# SPIA3 – SERPIN domain-containing protein in Gallus gallus [A0A8V0YUR6]

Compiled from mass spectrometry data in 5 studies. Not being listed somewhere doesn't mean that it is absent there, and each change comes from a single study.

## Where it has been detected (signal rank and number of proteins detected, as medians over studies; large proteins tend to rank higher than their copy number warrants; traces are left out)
blood plasma	no. 55 of 410 (2 studies, 41 to 69)
breast muscle	no. 440 of 840 (2 studies, 210 to 660)
liver	no. 3200 of 5300 (1 study)

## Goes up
blood plasma of broiler chickens | severe necrotic enteritis vs control | 3.1-fold (n=9)